# Homo sapiens NPC1 NPC intracellular cholesterol transporter 1 (entries 1 to 263 of 791)

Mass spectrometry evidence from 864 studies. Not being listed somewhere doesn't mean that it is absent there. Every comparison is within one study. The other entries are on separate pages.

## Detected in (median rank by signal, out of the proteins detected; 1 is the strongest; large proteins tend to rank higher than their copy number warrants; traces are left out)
- hepatocyte-like cells  rank 150 of 3300 (1 study)
- retinal pigment epithelium  rank 280 of 7100 (1 study)
- iPSC-derived retinal pigment epithelium  rank 390 of 7600 (1 study)
- SW1710 cells  rank 280 of 2500 (1 study)
- HCCLM3 cells  rank 450 of 5800 (1 study)
- proximal tubular epithelial cells  rank 620 of 6400 (1 study)
- SK-HEP-1 cells  rank 480 of 3600 (1 study)
- myospheres  rank 400 of 2500 (1 study)
- cultured adipocytes  rank 630 of 6000 (1 study)
- MNT-1 cells  rank 620 of 5800 (2 studies, 320 to 920)
- olfactory neuroepithelial cells  rank 480 of 2900 (1 study)
- 3D bone model  rank 530 of 3300 (1 study)
- MDA-MB-435 cells  rank 420 of 2000 (1 study)
- valve interstitial cells  rank 820 of 7600 (1 study)
- kidney tubular epithelial cells  rank 920 of 9200 (1 study)
- fibroblastic foci  rank 510 of 2700 (1 study)
- cervical squamous cell carcinoma cells  rank 800 of 6300 (1 study)
- H1944 cells  rank 530 of 2700 (1 study)
- 1321N1 cells  rank 1100 of 11000 (1 study)
- QH cells  rank 640 of 3500 (1 study)
- OV231 cells  rank 940 of 7200 (1 study)
- JHOC-5 cells  rank 930 of 6900 (2 studies, 830 to 1000)
- Tig120 fibroblasts  rank 680 of 3500 (1 study)
- cholangiocytes  rank 1000 of 7500 (1 study)
- limbal epithelial stem cells  rank 770 of 4100 (1 study)
- N/TERT-1 keratinocytes  rank 1000 of 6900 (1 study)
- macrophages  rank 740 of 3600 (2 studies, 400 to 1100)
- lung endothelial cells  rank 1200 of 8500 (1 study)
- organotypic epidermis  rank 1000 of 6700 (1 study)
- EGI-1 cells  rank 980 of 5800 (1 study)
- kidney endothelial cells  rank 1200 of 8500 (1 study)
- U-87 MG cells  rank 930 of 5200 (4 studies, 430 to 1500)
- lung microvascular endothelial cells  rank 900 of 4600 (1 study)
- dermal fibroblasts  rank 1000 of 5700 (9 studies, middle half 800 to 2100)
- tumor-associated macrophages  rank 910 of 4700 (2 studies, 610 to 1200)
- H4 cells  rank 960 of 5100 (1 study)
- hepatic progenitor cells  rank 790 of 3400 (1 study)
- DKFZ-BT40 cells  rank 1000 of 5600 (1 study)
- RMG-1 cells  rank 690 of 2500 (1 study)
- monocyte-derived macrophages  rank 1100 of 5700 (7 studies, 620 to 1600)
- astrocytes (Homo sapiens with Human immunodeficiency virus 1 with Severe acute respiratory syndrome coronavirus 2)  rank 1000 of 5600 (1 study)
- ACHN cells  rank 820 of 3400 (1 study)
- foreskin fibroblasts  rank 770 of 3000 (3 studies, 410 to 1100)
- astrocytes (Homo sapiens with Severe acute respiratory syndrome coronavirus 2)  rank 1100 of 5600 (1 study)
- NCI-H660 cells  rank 1400 of 9500 (1 study)
- iPSC-derived macrophages  rank 960 of 4500 (4 studies, 810 to 1100)
- brain endothelial cells  rank 1300 of 8500 (1 study)
- HFF-1 cells (Homo sapiens with Human betaherpesvirus 5)  rank 1000 of 5100 (1 study)
- HFF-1 cells (Homo sapiens with Monkeypox virus)  rank 810 of 3000 (1 study)
- hepatic stellate cells  rank 1200 of 6400 (1 study)
- HBLAK cells  rank 720 of 2400 (1 study)
- Hs 578T cells  rank 1100 of 5600 (2 studies, 1100 to 1200)
- bronchial epithelial cells (Homo sapiens with Severe acute respiratory syndrome-related coronavirus)  rank 1100 of 5400 (1 study)
- CuFi-5 cells  rank 910 of 3700 (1 study)
- DKFZ-BT66 cells  rank 1100 of 5700 (1 study)
- placenta barrier model  rank 1300 of 7000 (1 study)
- internal thoracic artery endothelial cells  rank 840 of 3000 (1 study)
- sweat  rank 470 of 920 (2 studies, 450 to 480)
- HFFF-TERT fibroblasts (Homo sapiens with Human betaherpesvirus 5)  rank 1300 of 7000 (2 studies, 1100 to 1500)
- PEO1 cells  rank 1200 of 6300 (1 study)
- granulosa cells  rank 980 of 4000 (4 studies, 430 to 1400)
- bone marrow stromal stem cells  rank 940 of 3700 (1 study)
- liver endothelial cells  rank 1400 of 8400 (1 study)
- blood outgrowth endothelial cells  rank 1400 of 8300 (1 study)
- fibroblasts (Homo sapiens with Human betaherpesvirus 5)  rank 1300 of 6900 (1 study)
- induced hepatocytes  rank 1200 of 5900 (1 study)
- bronchoalveolar lavage fluid  rank 1100 of 4600 (1 study)
- diffuse intrinsic pontine glioma cells  rank 570 of 1200 (1 study)
- microglia  rank 1400 of 7200 (1 study)
- cancer-associated fibroblasts  rank 1300 of 6700 (2 studies, 1300 to 1400)
- cardiac endothelial cells  rank 1500 of 8400 (1 study)
- bronchial epithelial cells (Homo sapiens with Severe acute respiratory syndrome coronavirus 2)  rank 1200 of 5400 (1 study)
- DU145 cells  rank 1300 of 6200 (2 studies, 810 to 1800)
- JJN-3 cells  rank 1500 of 8400 (1 study)
- SUIT-2 cells  rank 770 of 2100 (1 study)
- skeletal muscle myotubes  rank 990 of 3400 (2 studies, 700 to 1300)
- MFM223 and MDA-MB-231 cells  rank 1400 of 6900 (1 study)
- iPSC-derived endothelial cells  rank 1400 of 6700 (1 study)
- SK-MEL-28 cells  rank 1400 of 7000 (2 studies, 1200 to 1700)
- SaOS-2 cells  rank 1300 of 5400 (2 studies)
- Patu-T cells  rank 910 of 2800 (1 study)
- BT-549 cells  rank 1400 of 7000 (3 studies, 1400 to 3300)
- AsPC-1 cells  rank 1400 of 6700 (1 study)
- LX-2 cells  rank 1500 of 7300 (2 studies, 1100 to 2000)
- HFFF-TERT fibroblasts (Homo sapiens with Vaccinia virus)  rank 1500 of 6900 (2 studies, 1100 to 1800)
- WM239A cells  rank 1500 of 7200 (1 study)
- RCC4 cells  rank 1500 of 6300 (1 study)
- HFF cells infected with parasites (Toxoplasma gondii with Homo sapiens)  rank 1200 of 4000 (1 study)
- renal proximal tubular epithelial cells  rank 1600 of 7500 (1 study)
- ABC-1 cells  rank 1100 of 3300 (1 study)
- H441 cells  rank 1600 of 7600 (3 studies, 1200 to 2700)
- Flp-In T-REx 293 cells  rank 1700 of 8300 (1 study)
- Huh7 cells (Homo sapiens with MERS coronavirus)  rank 1600 of 6900 (1 study)
- epidermis  rank 860 of 2100 (2 studies, 860 to 870)
- iPSC-derived astrocytes  rank 1600 of 6800 (4 studies, 930 to 2300)
- astrocytes  rank 1300 of 4800 (2 studies, 1100 to 1600)
- melanoma  rank 1700 of 7300 (3 studies, 1300 to 2700)
- COR-L24 cells  rank 1800 of 8500 (1 study)
- keratinocytes  rank 1300 of 4200 (5 studies, 840 to 1700)
- SCaBER cells  rank 1400 of 5400 (1 study)
- dermal microvascular endothelial cells  rank 1600 of 6700 (2 studies, 1100 to 2100)
- HFFF-TERT fibroblasts  rank 1600 of 6900 (2 studies, 1300 to 2000)
- A549-ACE2 cells (Homo sapiens with Severe acute respiratory syndrome-related coronavirus)  rank 1500 of 5700 (1 study)
- glioblastoma cells  rank 1700 of 7200 (3 studies, 890 to 4300)
- OKF6/TERT1 cells  rank 1300 of 4100 (1 study)
- renal proximal tubular epithelial cells (Homo sapiens with BK polyomavirus)  rank 1700 of 7500 (1 study)
- synovial fibroblasts  rank 1300 of 4100 (2 studies, 1200 to 1400)
- fibroblasts (Homo sapiens with Murine respirovirus)  rank 1700 of 7300 (1 study)
- Ewing sarcoma cells  rank 1700 of 7300 (1 study)
- bile duct  rank 1400 of 4600 (1 study)
- adrenal gland  rank 1600 of 6300 (3 studies, 1200 to 2300)
- gingival fibroblasts (Homo sapiens with Human alphaherpesvirus 1)  rank 1500 of 5200 (1 study)
- mesenchymal stem cells  rank 1500 of 5100 (4 studies, 630 to 4900)
- adipocytes  rank 1300 of 3700 (2 studies, 860 to 1700)
- SW480 and SW620 cells  rank 1300 of 3700 (1 study)
- HUVEC  rank 1800 of 7500 (4 studies, 1400 to 3400)
- MRC-5 cells (Homo sapiens with Simian adenovirus Y25 with Severe acute respiratory syndrome coronavirus 2)  rank 1600 of 5900 (1 study)
- A549 cells (Homo sapiens with Influenza A virus)  rank 1800 of 7100 (4 studies, 440 to 2400)
- skin tumor  rank 1700 of 6500 (1 study)
- iPSC-derived cardioids  rank 1400 of 4600 (1 study)
- 2102Ep cells  rank 1200 of 3200 (1 study)
- pancreatic stellate cells  rank 1400 of 4200 (1 study)
- aortic endothelial cells  rank 1700 of 6100 (2 studies, 1500 to 1900)
- NB4 cells  rank 1300 of 3800 (1 study)
- SK-MEL-2 cells  rank 1700 of 6600 (1 study)
- fibroblasts (Homo sapiens with human cytomegalovirus)  rank 1800 of 6600 (1 study)
- HT-1080 cells  rank 1500 of 5000 (5 studies, 780 to 2200)
- carotid atherosclerotic plaque  rank 1400 of 4400 (1 study)
- HSMM-C3 cells  rank 1400 of 4100 (1 study)
- tumor pericytes  rank 1600 of 5600 (1 study)
- HFFF2 cells (Homo sapiens with Human betaherpesvirus 5)  rank 1800 of 6800 (1 study)
- PC-3 cells  rank 1800 of 6400 (9 studies, middle half 1600 to 2700)
- Caki-2 cells  rank 1300 of 3300 (1 study)
- BEAS-2B cells  rank 1600 of 5200 (2 studies, 1400 to 1800)
- KYSE-270 cells  rank 2000 of 8300 (1 study)
- pancreatic cancer cells  rank 1800 of 6300 (3 studies, 1700 to 2700)
- activated CD4+ T cells  rank 1300 of 3400 (1 study)
- aortic smooth muscle cells  rank 1600 of 5300 (1 study)
- prostate cancer cells  rank 1900 of 7100 (3 studies, 710 to 5300)
- articular chondrocytes  rank 1900 of 7200 (1 study)
- UPMD2 cells  rank 1300 of 3200 (1 study)
- MRC-5 cells  rank 1700 of 5900 (1 study)
- bone marrow mesenchymal progenitor cells  rank 1300 of 3500 (1 study)
- iPSC-derived microglia  rank 1600 of 4800 (4 studies, 440 to 2500)
- pericytes (Homo sapiens with Severe acute respiratory syndrome coronavirus 2)  rank 1800 of 6500 (1 study)
- N/TERT keratinocytes  rank 1600 of 4700 (1 study)
- intracellular in epithelial cells (Pseudomonas aeruginosa with Homo sapiens)  rank 1500 of 4200 (1 study)
- Huh7 cells (Homo sapiens with Severe acute respiratory syndrome coronavirus 2)  rank 2000 of 7600 (1 study)
- SU.86.86 cells  rank 2100 of 7900 (1 study)
- low-grade serous ovarian carcinoma cell lines  rank 1700 of 5500 (1 study)
- LS180 cells  rank 2400 of 11000 (1 study)
- LNCaP AI cells  rank 1900 of 6700 (1 study)
- HGEK-16 gingival keratinocytes (Homo sapiens with Aggregatibacter actinomycetemcomitans)  rank 1300 of 3300 (1 study)
- Huh7 cells  rank 2000 of 7400 (9 studies, middle half 1900 to 2700)
- KM12SM cells  rank 1900 of 6700 (1 study)
- ARPE-19 cells  rank 1900 of 6600 (2 studies, 1800 to 2000)
- mesangial cells  rank 1900 of 6800 (1 study)
- SF188 cells  rank 1200 of 2800 (1 study)
- small airway  rank 1200 of 2600 (1 study)
- osteoblasts  rank 2000 of 7100 (1 study)
- HCA2 fibroblasts  rank 1100 of 2000 (1 study)
- trophectoderm stem cells  rank 1300 of 3000 (1 study)
- LM3 cells  rank 1700 of 5300 (1 study)
- hCMEC/D3 cells  rank 1800 of 5500 (2 studies, 1400 to 2200)
- CaOV3 cells  rank 1700 of 5000 (1 study)
- A673 cells  rank 1900 of 6300 (1 study)
- OV81.2 cells  rank 2000 of 7200 (1 study)
- A-498 cells  rank 1800 of 5300 (2 studies, 1100 to 2400)
- liver sinusoidal endothelial cells  rank 2000 of 6800 (1 study)
- adrenal medulla  rank 1200 of 2400 (1 study)
- pericytes (Homo sapiens with Human immunodeficiency virus 1 with Severe acute respiratory syndrome coronavirus 2)  rank 2000 of 6500 (1 study)
- bladder cancer cell lines  rank 1700 of 4900 (1 study)
- KM12C cells  rank 2000 of 6800 (1 study)
- brain  rank 1800 of 5500 (2 studies, 1600 to 2000)
- EA.hy926 cells  rank 2200 of 7900 (2 studies, 2000 to 2300)
- OVCAR-3 cells  rank 2300 of 8700 (2 studies, 1300 to 3300)
- endothelial cells  rank 1600 of 4300 (1 study)
- KGN cells  rank 1700 of 4600 (2 studies)
- fibroblasts  rank 1900 of 5700 (6 studies, 980 to 3300)
- LNCaP cells  rank 2000 of 6100 (6 studies, 280 to 3900)
- RPTEC/TERT1 cells  rank 1400 of 3300 (2 studies, 1300 to 1600)
- MDA-MB-231 cells  rank 1800 of 4900 (29 studies, middle half 1500 to 2300)
- bronchial epithelial cells  rank 1700 of 4600 (2 studies, 1100 to 2300)
- gastric cancer cell lines  rank 2200 of 7500 (1 study)
- MelJuSo cells  rank 2100 of 6700 (1 study)
- esophagus  rank 1600 of 3800 (2 studies, 210 to 2900)
- MEG-01 cells  rank 2200 of 7300 (2 studies, 1500 to 2800)
- HFF-1 cells  rank 1700 of 4700 (4 studies, 890 to 3500)
- differentiated neurons  rank 1400 of 3200 (1 study)
- epithelial cells  rank 1400 of 2900 (1 study)
- brain microvascular endothelial cells  rank 1800 of 4900 (5 studies, 1700 to 2100)
- iPSC-derived astrocytes (Homo sapiens with JC polyomavirus)  rank 2300 of 7600 (1 study)
- Calu-3 cells  rank 2200 of 7400 (2 studies, 1800 to 2700)
- HGEK-16 gingival keratinocytes (Homo sapiens with Aggregatibacter aphrophilus)  rank 1500 of 3300 (1 study)
- Hs 766T cells  rank 1300 of 2400 (2 studies, 940 to 1600)
- T24 cells  rank 2000 of 5700 (3 studies, 680 to 4200)
- HGEK-16 gingival keratinocytes (Homo sapiens with Aggregatibacter aphrophilus with Aggregatibacter actinomycetemcomitans)  rank 1500 of 3300 (1 study)
- neuroepithelial stem cells  rank 1500 of 3200 (1 study)
- podocytes  rank 1400 of 2700 (2 studies, 980 to 1700)
- intestinal epithelial cell monolayers  rank 2000 of 5500 (1 study)
- pericytes  rank 2200 of 6500 (1 study)
- skin fibroblasts  rank 1800 of 4400 (7 studies, 820 to 4800)
- bone marrow mesenchymal stromal cells  rank 1900 of 4800 (2 studies, 1500 to 2200)
- SKOV3-IP1 cells  rank 2200 of 6300 (1 study)
- D283 Med cells  rank 2600 of 9600 (1 study)
- enteroids  rank 2200 of 6300 (1 study)
- MCF10A cells  rank 2200 of 6300 (7 studies, 1200 to 3000)
- placental villi (Homo sapiens with Zika virus)  rank 1500 of 3200 (1 study)
- 786-O cells  rank 1300 of 2200 (1 study)
- HBEC3-KT cells  rank 1900 of 4600 (1 study)
- placental villi  rank 1600 of 3200 (1 study)
- A549 cells (Homo sapiens with Severe acute respiratory syndrome coronavirus 2)  rank 2000 of 5500 (2 studies, 1900 to 2200)
- 293T cells (Homo sapiens with Severe acute respiratory syndrome coronavirus 2)  rank 2400 of 7600 (1 study)
- CD4+ CAR-T cells  rank 2000 of 5100 (1 study)
- CD8+ T cell clones  rank 1500 of 2800 (1 study)
- A549 cells (Homo sapiens with Simian adenovirus Y25 with Severe acute respiratory syndrome coronavirus 2)  rank 2200 of 6400 (1 study)
- stratum corneum  rank 1600 of 3500 (1 study)
- pancreatic duct-like organoids  rank 2000 of 5200 (2 studies, 1200 to 2800)
- NCI-H1650 cells  rank 1600 of 3300 (1 study)
- white matter  rank 2300 of 6900 (1 study)
- A549 cells  rank 2300 of 6500 (24 studies, middle half 1800 to 3400)
- Panc-1 cells  rank 2200 of 6200 (6 studies, 870 to 3900)
- brown adipocytes  rank 1600 of 3100 (1 study)
- KM12 cells  rank 2100 of 5500 (2 studies, 1600 to 2600)
- A549 cells (Homo sapiens with Human adenovirus C serotype 5)  rank 2100 of 5600 (1 study)
- HGEK-16 gingival keratinocytes  rank 1600 of 3100 (1 study)
- CD4+ T cells  rank 2500 of 7700 (2 studies, 2500 to 2600)
- cerebral cortex  rank 2200 of 6100 (2 studies, 1600 to 2900)
- Huh7 cells (Homo sapiens with SARS coronavirus)  rank 2300 of 6500 (1 study)
- NCI-H1975 cells  rank 2100 of 5500 (2 studies, 1500 to 2800)
- hTERT RPE-1 cells  rank 2400 of 7100 (3 studies, 2400 to 4200)
- UPMM3 cells  rank 1600 of 3200 (1 study)
- MKL-1 cells (Homo sapiens with Merkel cell polyomavirus)  rank 1800 of 3900 (1 study)
- RH36 cells  rank 1900 of 4300 (1 study)
- glioblastoma stem cells  rank 1600 of 2900 (2 studies, 1200 to 1900)
- jejunal enteroids  rank 2400 of 6700 (1 study)
- Caki-1 cells  rank 1500 of 2800 (2 studies, 1300 to 1800)
- CD8+ CAR-T cells  rank 2300 of 6400 (1 study)
- midbrain organoids  rank 2300 of 6300 (1 study)
- hESC-derived organoids  rank 2500 of 7200 (1 study)
- HEK293T cells (Homo sapiens with Severe acute respiratory syndrome coronavirus 2)  rank 2100 of 5200 (1 study)
- ECRF24 cells  rank 1700 of 3300 (1 study)
- intestinal organoid monolayers (Homo sapiens with microbial community)  rank 2400 of 6300 (1 study)
- UPMM2 cells  rank 1600 of 3000 (1 study)
- cardiac microtissue  rank 1700 of 3300 (1 study)
- SCC13 cells  rank 2000 of 4400 (1 study)
- Calu-3 cells (Homo sapiens with Severe acute respiratory syndrome coronavirus 2)  rank 2600 of 7400 (4 studies, 2300 to 5100)
- HPDE cells  rank 1500 of 2500 (1 study)
- SW480 cells  rank 2500 of 6900 (7 studies, 1100 to 4000)
- HK-2 cells  rank 2000 of 4600 (2 studies, 2000 to 2100)
- SCC-25 cells  rank 1700 of 3300 (1 study)
- epithelium overlying fibroblastic foci  rank 1500 of 2500 (1 study)
- temporal artery  rank 1900 of 4200 (1 study)
- OECM-1 cells  rank 2500 of 6700 (1 study)
- differentiated neural progenitor cells  rank 2300 of 5900 (1 study)
- HMC3 cells  rank 2700 of 8100 (2 studies, 2300 to 3100)
- LM2 cells  rank 2600 of 7400 (1 study)
- HepG2 cells  rank 2400 of 6400 (18 studies, middle half 1500 to 2600)
- C3A cells  rank 1800 of 3400 (1 study)
- H1975 cells  rank 1700 of 3000 (1 study)
- SK-BR-3 cells  rank 2300 of 5700 (2 studies, 2000 to 2600)
- HUVEC-CS cells  rank 2300 of 5900 (1 study)
- LP-1 cells  rank 2700 of 8100 (1 study)